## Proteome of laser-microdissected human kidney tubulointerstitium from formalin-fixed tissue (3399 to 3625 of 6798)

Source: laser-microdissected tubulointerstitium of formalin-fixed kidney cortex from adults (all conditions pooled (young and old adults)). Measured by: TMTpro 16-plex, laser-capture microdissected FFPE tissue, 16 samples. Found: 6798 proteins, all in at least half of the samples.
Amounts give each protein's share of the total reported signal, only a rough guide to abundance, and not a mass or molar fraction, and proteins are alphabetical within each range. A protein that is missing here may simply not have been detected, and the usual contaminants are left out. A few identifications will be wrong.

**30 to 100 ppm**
AAMDC; ABRAXAS2; ACACA; ADGRE5; AFAP1L2; AGAP1; AKT1; ALG1; ANKRD2; ANXA9; AP1M2.
APOL2; ARHGAP12; ARHGEF2; ARHGEF28; ARL2; ARPC5L; ATM; ATP5F1E/ATP5F1EP2; ATP6AP1; ATP6V0D2; AUP1.
C1QB; CD163; CDS2; CES3; CFDP1; CHMP6; CLCC1; CLIC2; COG3; COMMD3; CPM.
CPOX; CRELD1; CTBP2; DDRGK1; DDX41; DENND1A; DHRS3; DHX38; DIAPH2; DPH5; DYNLL1.
EFEMP2; EIF1; EIPR1; ELOC; EPM2AIP1; ERAL1; ESAM; FAF1; FAM114A1; FAM114A2; FAM169A.
FASTKD2; FBXO3; FHIP2A; FMNL2; FNDC3A; FUOM; FXYD2; GAL3ST1; GCLM; GLIPR2; GMPPA.
GON7; GOSR1; GPKOW; GPRC5C; GRK2; GSDME; GTF2B; GTPBP1; GYG1; H1-1; HDGFL3.
HLA-C; HSD17B14; IGBP1; IGFBP5; IGHV1-18; IKBKB; IKBKG; INTS3; ISCA1; ITCH; KLC2.
LCMT1; LETMD1; LIMD1; LRRC1; LRSAM1; LXN; MANF; MAP2K3; MAPRE3; MARCKS; METAP2.
MMS19; MROH1; MRPL18; MRPL23; MRPS17; MRPS18B; MRPS21; MST1/MST1L; MTO1; MTRES1; MYO19.
MYO5A; NAAA; NAT10; NDUFAF3; NELFE; NFIC; NPHS2; NRBP1; NT5E; NUDT4; NUP35.
OXA1L; PAF1; PCDH1; PCTP; PDCD11; PDLIM3; PDSS2; PES1; PIK3C3; PLCG1; POGLUT3.
POLR2C; PPIL3; PPP2R5E; PPP4R2; PREB; PRKCI; PRUNE1; PSMD10; PSMF1; PSMG1; PTPRJ.
PTPRS; PTRHD1; PUM1; PYCR3; PYGM; Uncharacterized protein FLJ45252 (Q6ZSR9); RAB32; RAB9A; RABGEF1; RABGGTB; RALGAPA1.
RALGAPA2; RAP2C; RHOG; RHPN2; RIPK1; RNF40; RNPS1; ROGDI; RPL36AL; RPS15; RRAGA/RRAGB.
RRP1; RTF1; SAA4; SEC14L2; SELENOP; SEPTIN6; SF3B4; SH3BGRL2; SIPA1L1; SLC12A9; SLC13A2.
SLC16A7; SLC22A11; SLC25A30; SLC26A1; SLC2A1; SMARCD2; SNAPIN; SNRPG/SNRPGP15; SNTA1; SOD3; SP100.
SSR4; STK3; STON2; STRA6; STRIP1; SURF1; SYK; TANGO2; TEX264; TFB2M; TFRC.
THNSL2; THOC6; TM9SF1; TMED4; TMEM205; TMSB10; TMTC3; TMX3; TNPO2; TPD52L1; TRAPPC3.
TRIM26; TRIP12; TRMU; TRPM4; TTC1; TUBB8; TXNDC12; UBE2I; UBE2Z; UFM1; UGT3A1.
UQCC2; USP4; VASN; WDR3; XPO5; YKT6; ZNF207.